== Casein kinase II subunit alpha' (CSNK2A2) in Homo sapiens (entries 1 to 275 of 826) ==

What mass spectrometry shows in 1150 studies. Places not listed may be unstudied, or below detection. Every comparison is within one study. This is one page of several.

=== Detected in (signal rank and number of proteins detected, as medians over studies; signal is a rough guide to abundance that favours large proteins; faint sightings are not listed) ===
  cervical squamous cell carcinoma cells  rank 510 of 6300 (1 study)
  HMy2.C1R cells  rank 580 of 7700 (1 study)
  iPSC-derived dopaminergic neurons  rank 750 of 8800 (1 study)
  SiHa cells (Homo sapiens with Human papillomavirus type 16)  rank 510 of 3900 (1 study)
  telencephalic organoids  rank 670 of 5900 (1 study)
  double-positive cells  rank 670 of 5800 (1 study)
  OECM-1 cells  rank 750 of 6700 (1 study)
  neurons  rank 710 of 5800 (1 study)
  OPM-2 cells  rank 860 of 8100 (1 study)
  ACH-3P cells  rank 510 of 2600 (1 study)
  LP-1 cells  rank 910 of 8100 (1 study)
  SNU-423 cells  rank 830 of 6600 (1 study)
  293T cells (Homo sapiens with Severe acute respiratory syndrome coronavirus 2)  rank 890 of 7600 (1 study)
  NCI-H1568 cells  rank 910 of 7200 (1 study)
  hESC-derived organoids  rank 910 of 7200 (1 study)
  C-28/I2 cells  rank 710 of 3800 (1 study)
  Flp-In 293 cells  rank 1000 of 7700 (1 study)
  1321N1 cells  rank 1200 of 11000 (1 study)
  SK-MEL-147 cells  rank 1000 of 8000 (1 study)
  293T cells  rank 870 of 5400 (2 studies, 820 to 920)
  MO3.13 cells  rank 700 of 3200 (1 study)
  Hep3B2.1-7 cells  rank 1000 of 6600 (1 study)
  BLM cells  rank 1100 of 7700 (1 study)
  blood platelets  rank 790 of 3700 (2 studies, 700 to 870)
  endothelial cells  rank 870 of 4300 (1 study)
  osteosarcoma cells  rank 1100 of 7100 (1 study)
  HL-60 cells  rank 990 of 5400 (5 studies, 840 to 1500)
  D283 Med cells  rank 1300 of 9600 (1 study)
  LS180 cells  rank 1400 of 11000 (1 study)
  TEX cells  rank 1100 of 6800 (1 study)
  iPSC-derived cardioids  rank 930 of 4600 (1 study)
  HUVEC-CS cells  rank 1100 of 5900 (1 study)
  LM3 cells  rank 1000 of 5300 (1 study)
  LS1034 cells  rank 1200 of 7900 (1 study)
  blastocyst  rank 1100 of 5800 (1 study)
  MEL202 R625G-DEG cells  rank 1300 of 7900 (1 study)
  Patu-T cells  rank 750 of 2800 (1 study)
  cultured cancer cells  rank 1300 of 8300 (1 study)
  SK-MEL-239 cells  rank 990 of 4700 (1 study)
  SNU-C5 cells (Homo sapiens with Escherichia coli)  rank 1400 of 9100 (1 study)
  ERα-CALUX cells  rank 990 of 4700 (1 study)
  MDA-MB-415 cells  rank 920 of 4000 (1 study)
  SW480 and SW620 cells  rank 880 of 3700 (1 study)
  JSQ-3 cells  rank 840 of 3300 (1 study)
  organotypic epidermis  rank 1200 of 6700 (1 study)
  temporal cortex  rank 1000 of 4800 (2 studies, 900 to 1100)
  glioma stem cells  rank 1200 of 7000 (3 studies, 900 to 1600)
  A673 cells  rank 1100 of 5900 (2 studies, 1100 to 1200)
  HK-2 cells (Homo sapiens with Severe acute respiratory syndrome coronavirus 2)  rank 980 of 4300 (1 study)
  colorectal cancer organoids  rank 1200 of 6200 (3 studies, 480 to 1900)
  SaOS-2 cells  rank 1300 of 7000 (1 study)
  differentiated neural progenitor cells  rank 1200 of 5900 (1 study)
  HEK293T cells (Homo sapiens with Severe acute respiratory syndrome coronavirus 2)  rank 1100 of 5200 (1 study)
  BT-20 cells  rank 1200 of 6000 (2 studies, 900 to 1400)
  Jurkat cells  rank 1200 of 5900 (18 studies, middle half 970 to 1300)
  AC16 cells (Homo sapiens with Severe acute respiratory syndrome coronavirus 2)  rank 1000 of 4400 (1 study)
  LX-2 cells  rank 1300 of 7300 (2 studies, 1100 to 1500)
  HEK293 Flp-In cells  rank 1400 of 8400 (1 study)
  neural progenitor cells  rank 1300 of 6500 (4 studies, 970 to 1600)
  induced pluripotent stem cells  rank 1300 of 7000 (20 studies, middle half 1100 to 1600)
  SNU-C5 cells  rank 1400 of 8000 (1 study)
  Huh7 cells (Homo sapiens with Severe acute respiratory syndrome coronavirus 2)  rank 1200 of 5900 (2 studies, 1000 to 1400)
  RKO cells  rank 1200 of 5600 (8 studies, middle half 980 to 1300)
  Flp-In T-REx 293 cells  rank 1500 of 8300 (1 study)
  GAMG cells  rank 1300 of 7000 (2 studies, 910 to 1700)
  1BR3-hTERT cells  rank 1400 of 7400 (1 study)
  U251 cells  rank 1200 of 5400 (3 studies, 930 to 1800)
  Calu-3 cells (Homo sapiens with Severe acute respiratory syndrome coronavirus 2)  rank 1400 of 7400 (4 studies, 840 to 2000)
  SK-N-BE(2)-C cells  rank 1100 of 4700 (1 study)
  SCC-25 cells  rank 920 of 3300 (1 study)
  SUIT-2.028 cells  rank 680 of 1700 (1 study)
  RD cells (Homo sapiens with Enterovirus A71)  rank 820 of 2600 (1 study)
  CaOV3 cells  rank 1200 of 5000 (1 study)
  JeKo-1 cells  rank 1200 of 5500 (1 study)
  SQ20B cells  rank 920 of 3200 (1 study)
  iPSC-derived neurons  rank 1300 of 6800 (6 studies, 940 to 2400)
  Caki-1 cells  rank 950 of 3400 (1 study)
  JHOC-5 cells  rank 1400 of 6900 (2 studies, 1300 to 1400)
  SCC61 cells  rank 940 of 3300 (1 study)
  KARPAS-45 cells  rank 950 of 3400 (1 study)
  SKOV3-IP1 cells  rank 1300 of 6300 (1 study)
  Ramos cells  rank 1100 of 4500 (5 studies, 550 to 1600)
  LM2 cells  rank 1400 of 7400 (1 study)
  Huh7 cells (Homo sapiens with SARS coronavirus)  rank 1300 of 6500 (1 study)
  PNT1A cells  rank 1200 of 5300 (1 study)
  exocrine pancreas parenchyma  rank 1300 of 5900 (1 study)
  iPSC-derived myoblasts  rank 1300 of 5700 (1 study)
  Calu-3 cells  rank 1400 of 7400 (2 studies, 1000 to 1900)
  SU.86.86 cells  rank 1500 of 7900 (1 study)
  QBI-293 cells  rank 1400 of 7000 (1 study)
  CHP-212 cells  rank 730 of 1900 (1 study)
  iPSC-derived endothelial cells  rank 1400 of 6700 (1 study)
  VM-Cub-1 cells  rank 830 of 2400 (1 study)
  pancreatic stellate cells  rank 1100 of 4200 (1 study)
  Caco-2 cells (Homo sapiens with Severe acute respiratory syndrome coronavirus 2)  rank 1200 of 5100 (4 studies, 710 to 1900)
  HCC1937 cells  rank 1100 of 4100 (1 study)
  iPSC-derived cardiac cells  rank 1400 of 6800 (1 study)
  H4 neuroglioma cells  rank 1000 of 3500 (1 study)
  SUP-T1 cells  rank 880 of 2700 (2 studies, 880 to 890)
  NB4 cells  rank 1200 of 4900 (2 studies, 1000 to 1400)
  SW1710 cells  rank 860 of 2500 (1 study)
  NCI-H838 cells  rank 960 of 3100 (1 study)
  T-REx-293 cells  rank 1400 of 7100 (2 studies, 1000 to 1900)
  bronchial epithelial cells  rank 1200 of 4600 (2 studies, 660 to 1700)
  HLE-B3 cells  rank 1200 of 4600 (1 study)
  cerebral organoids  rank 1300 of 5400 (9 studies, middle half 1200 to 1600)
  cancer-associated fibroblasts  rank 1400 of 6700 (2 studies, 1400 to 1500)
  Expi293F cells  rank 1000 of 3400 (1 study)
  dermal lymphatic endothelial cells  rank 1200 of 4600 (1 study)
  amniotic fluid cells  rank 900 of 2700 (1 study)
  OVCAR-8 cells  rank 1400 of 6000 (3 studies, 1300 to 1700)
  glioblastoma cells  rank 1400 of 6400 (5 studies, 1000 to 2900)
  A375 cells  rank 1400 of 6000 (13 studies, middle half 1300 to 2000)
  TIG-3 cells  rank 1400 of 6700 (1 study)
  induced neurons  rank 1300 of 5900 (5 studies, 1100 to 1900)
  WaGa cells (Homo sapiens with Merkel cell polyomavirus)  rank 1100 of 4200 (1 study)
  lymphoma cell lines  rank 1700 of 9100 (1 study)
  HEK293T cells  rank 1300 of 5400 (44 studies, middle half 1000 to 1500)
  perirhinal cortex  rank 1200 of 4900 (1 study)
  ACHN cells  rank 1000 of 3400 (1 study)
  OV81.2 cells  rank 1500 of 7200 (1 study)
  urothelial tumor cells  rank 1100 of 3700 (1 study)
  BxPC-3 cells  rank 1000 of 3400 (2 studies)
  embryonic stem cells  rank 1500 of 7100 (6 studies, 1100 to 2500)
  MKL-1 cells (Homo sapiens with Merkel cell polyomavirus)  rank 1100 of 3900 (1 study)
  CCRF-CEM cells  rank 1100 of 3600 (1 study)
  P12-ICHIKAWA cells  rank 1000 of 3300 (1 study)
  gingival fibroblasts (Homo sapiens with Human alphaherpesvirus 1)  rank 1300 of 5200 (1 study)
  HCCLM3 cells  rank 1400 of 5800 (1 study)
  A-498 cells  rank 1300 of 5300 (2 studies, 1200 to 1500)
  MIA PaCa-2 cells  rank 1300 of 5200 (11 studies, middle half 1100 to 1500)
  giant cell tumor of bone cells  rank 1500 of 7000 (1 study)
  memory T cells  rank 1300 of 5500 (1 study)
  stem cell-derived cerebral organoids  rank 1400 of 5600 (1 study)
  dermal microvascular endothelial cells  rank 1500 of 6700 (2 studies, 1300 to 1600)
  WM239A cells  rank 1500 of 7200 (1 study)
  SK-N-SH cells (Homo sapiens with Severe acute respiratory syndrome coronavirus 2)  rank 1200 of 4600 (1 study)
  Merkel cell carcinoma xenograft tumor (Homo sapiens with Mus musculus)  rank 1900 of 11000 (1 study)
  trophoblast stem cells  rank 1300 of 5200 (2 studies, 1200 to 1400)
  sperm  rank 1000 of 3200 (8 studies, middle half 900 to 1100)
  CA1 region of hippocampus  rank 1300 of 5300 (1 study)
  AC16 cells  rank 1500 of 6500 (2 studies)
  MDA-MB-468 cells  rank 1400 of 5600 (5 studies, 1000 to 1700)
  liver sinusoidal endothelial cells  rank 1500 of 6800 (1 study)
  DU145 cells  rank 1400 of 6200 (2 studies, 1400 to 1500)
  HepG2 cells  rank 1400 of 6200 (19 studies, middle half 1200 to 1900)
  microglia  rank 1600 of 7200 (1 study)
  NB1 cells  rank 1700 of 8300 (2 studies, 1600 to 1800)
  H9 embryonic stem cells  rank 1200 of 4600 (1 study)
  gastric cancer cell lines  rank 1600 of 7500 (1 study)
  SK-OV-3 cells  rank 1200 of 4400 (4 studies, 1100 to 2000)
  RT-112 cells  rank 950 of 2600 (1 study)
  patient-derived tumoroids  rank 1500 of 6600 (1 study)
  BT-549 cells  rank 1600 of 7000 (3 studies, 1000 to 3600)
  K562 cells  rank 1400 of 5900 (24 studies, middle half 1100 to 1700)
  GP2d cells  rank 1500 of 6200 (1 study)
  U1 cells (Homo sapiens with Human immunodeficiency virus 1)  rank 1500 of 6400 (1 study)
  pluripotent stem cells  rank 1400 of 5600 (1 study)
  NCI-H1975 cells  rank 1400 of 5500 (2 studies, 1200 to 1600)
  NALM-6 cells  rank 1700 of 8100 (1 study)
  NCI-H2030 cells  rank 1400 of 5600 (2 studies, 1200 to 1700)
  skin organoid epidermis  rank 1600 of 7100 (1 study)
  U2OS cells  rank 1300 of 5000 (19 studies, middle half 1100 to 1600)
  HEK293 cells  rank 1400 of 5700 (50 studies, middle half 1100 to 1900)
  2-cell embryo  rank 1500 of 6100 (1 study)
  choroid plexus organoids  rank 1500 of 6300 (1 study)
  SW620 cells  rank 1400 of 5000 (6 studies, 1100 to 1700)
  hTERT RPE-1 cells  rank 1600 of 7100 (3 studies, 1400 to 1700)
  AML blasts  rank 1500 of 5800 (2 studies, 960 to 2000)
  iPSC-derived cardiomyocytes  rank 1500 of 6000 (7 studies, 820 to 3200)
  PLB-985 cells  rank 1500 of 5900 (1 study)
  kidney tubular epithelial cells  rank 1900 of 9200 (1 study)
  NCI-H292 cells  rank 1500 of 6000 (1 study)
  MUTZ-3 cells  rank 1300 of 4200 (1 study)
  cultured breast cell line  rank 1600 of 6900 (1 study)
  soleus muscle  rank 1300 of 4700 (2 studies, 230 to 2400)
  fibroblasts (Homo sapiens with human cytomegalovirus)  rank 1600 of 6600 (1 study)
  H4 cells  rank 1400 of 5100 (1 study)
  entorhinal cortex  rank 1400 of 4800 (1 study)
  HepAD38 cells  rank 1300 of 4400 (1 study)
  PEER cells  rank 1200 of 3400 (1 study)
  iPS cells  rank 1200 of 3800 (4 studies, 830 to 1700)
  MDA-MB-435 cells  rank 900 of 2000 (1 study)
  HAP1 cells  rank 1700 of 7000 (12 studies, middle half 1100 to 1900)
  BE(2)-C cells  rank 1500 of 5400 (2 studies, 1300 to 1700)
  iPSC-derived cortical neurons  rank 1500 of 5500 (2 studies, 1000 to 1900)
  SK-N-BE(2) cells  rank 1600 of 6600 (2 studies, 1400 to 1800)
  cortical organoids  rank 1400 of 4900 (4 studies, 1000 to 1800)
  osteoblasts  rank 1700 of 7100 (1 study)
  SW480 cells  rank 1600 of 6700 (8 studies, middle half 1200 to 2200)
  SKM-1 cells  rank 1600 of 6000 (1 study)
  A431/CCKBR cells  rank 1200 of 3500 (1 study)
  143B cells  rank 1400 of 4500 (1 study)
  ES-2 cells  rank 1400 of 4800 (1 study)
  MOLT-16 cells  rank 1200 of 3400 (1 study)
  stratum corneum  rank 1200 of 3500 (1 study)
  HCT116 cells  rank 1500 of 5300 (33 studies, middle half 1300 to 1800)
  ML-2 cells  rank 1500 of 5800 (1 study)
  HMEC-1 cells  rank 1200 of 3300 (1 study)
  HPB-ALL cells  rank 1200 of 3200 (1 study)
  HUVEC  rank 1700 of 6500 (5 studies, 1200 to 2200)
  ARPE-19 cells  rank 1700 of 6600 (2 studies, 1300 to 2000)
  SW1990 cells  rank 1700 of 7000 (1 study)
  prostate cancer cells  rank 1900 of 8400 (2 studies, 1500 to 2200)
  ECRF24 cells  rank 1200 of 3300 (1 study)
  MOLM-13 cells  rank 1400 of 4800 (4 studies, 620 to 2400)
  placenta barrier model  rank 1700 of 7000 (1 study)
  HPNE cells  rank 1400 of 4900 (1 study)
  bronchial epithelial cells (Homo sapiens with Severe acute respiratory syndrome-related coronavirus)  rank 1500 of 5400 (1 study)
  iPSC-derived neuronal cells  rank 1800 of 7600 (1 study)
  KG-1 cells  rank 1600 of 6000 (1 study)
  T-ALL cells  rank 1400 of 4800 (2 studies, 860 to 2000)
  RS4;11 cells  rank 1600 of 5800 (1 study)
  ABC-1 cells  rank 1200 of 3300 (1 study)
  SCaBER cells  rank 1500 of 5400 (1 study)
  neural stem cells  rank 1900 of 8400 (2 studies, 1500 to 2300)
  A549 cells (Homo sapiens with Influenza B virus)  rank 1500 of 5300 (1 study)
  endothelial colony forming cells  rank 1900 of 8300 (1 study)
  SW1463 cells  rank 1900 of 8600 (1 study)
  KGN cells  rank 1300 of 4100 (3 studies, 1300 to 2200)
  A431 cells  rank 1700 of 6200 (4 studies, 1300 to 2100)
  urothelial tumoroids  rank 1300 of 3800 (1 study)
  LOUCY cells  rank 1300 of 3600 (1 study)
  HK-2 cells  rank 1400 of 4600 (2 studies, 1300 to 1500)
  Huh7 cells  rank 1800 of 7300 (10 studies, middle half 1700 to 2000)
  CD8+ CAR-T cells  rank 1700 of 6400 (1 study)
  KYSE-270 cells  rank 1900 of 8300 (1 study)
  A1847 cells  rank 1400 of 4400 (1 study)
  lentoid bodies  rank 2000 of 8700 (1 study)
  cancer cell lines  rank 1800 of 6900 (2 studies, 1100 to 2500)
  RPMI-8226 cells  rank 1700 of 6200 (2 studies, 1400 to 2000)
  MelJuSo cells  rank 1500 of 5000 (2 studies, 1300 to 1700)
  peripheral blood leukemia cells  rank 1600 of 5600 (3 studies)
  iPSC-derived neural cells  rank 1900 of 8300 (1 study)
  SH-SY5Y cells  rank 1800 of 7300 (14 studies, middle half 1500 to 2200)
  A375R cells  rank 1600 of 5600 (1 study)
  H460 cells  rank 1500 of 4800 (2 studies, 1100 to 1900)
  IMR-32 cells  rank 1200 of 3200 (1 study)
  EBC-1 cells  rank 1800 of 7100 (1 study)
  iPSC-derived astrocytes (Homo sapiens with JC polyomavirus)  rank 1900 of 7600 (1 study)
  HSB-2 cells  rank 1200 of 3300 (1 study)
  NT2 cells  rank 1700 of 6100 (2 studies, 1300 to 2000)
  H1299 cells  rank 1800 of 7300 (3 studies, 1500 to 1900)
  NT2-D1 cells  rank 1500 of 4800 (1 study)
  UT-7 cells  rank 1600 of 5900 (1 study)
  PL-21 cells  rank 1600 of 5700 (1 study)
  SK-MEL-28 cells  rank 2200 of 11000 (1 study)
  SF188 cells  rank 1100 of 2800 (1 study)
  hCMEC/D3 cells  rank 1600 of 5500 (2 studies, 1500 to 1700)
  brain microvascular endothelial cells  rank 1500 of 4900 (5 studies, 1200 to 1700)
  bronchial epithelial cells (Homo sapiens with Severe acute respiratory syndrome coronavirus 2)  rank 1600 of 5400 (1 study)
  A549 cells (Homo sapiens with Influenza A virus)  rank 1800 of 7100 (4 studies, 1100 to 2700)
  OE33 cells  rank 1500 of 4600 (2 studies, 1200 to 1700)
  LS174T cells  rank 1500 of 4700 (2 studies, 1300 to 1700)
  dental pulp stem cells  rank 1400 of 4400 (1 study)
  SK-N-BE(2) cells (Homo sapiens with Human alphaherpesvirus 3)  rank 1600 of 5600 (1 study)
  medulloblastoma tumor  rank 2000 of 8300 (1 study)
  HEL92.1.7 cells  rank 1700 of 5800 (1 study)
  U937 cells  rank 1600 of 5400 (6 studies, 1200 to 1900)
  peripheral blood AML blasts  rank 1600 of 5500 (1 study)
  lymphoblastoid cells  rank 1300 of 3600 (2 studies, 960 to 1700)
  tumor pericytes  rank 1600 of 5600 (1 study)
  Huh1 cells  rank 1700 of 5900 (2 studies, 1300 to 2000)
  HT-1080 cells  rank 1600 of 5000 (5 studies, 1200 to 1600)
  MOLT-4 cells  rank 1700 of 5600 (2 studies, 1400 to 1900)
  HaCaT cells  rank 1600 of 4900 (6 studies, 1200 to 2400)
  IGROV1 cells  rank 1600 of 5200 (1 study)
  induced hepatocytes  rank 1700 of 5900 (1 study)
  peripheral blood leukocytes  rank 1400 of 4100 (1 study)
  hippocampal graft (Homo sapiens with Mus musculus)  rank 1900 of 7600 (1 study)
  middle temporal gyrus  rank 1300 of 3200 (1 study)
  AsPC-1 cells  rank 1600 of 5300 (2 studies, 1600 to 1700)
  limbal epithelial stem cells  rank 1400 of 4100 (1 study)
  KG-1a cells  rank 1700 of 6000 (1 study)
  OCI-AML5 cells  rank 1700 of 5900 (1 study)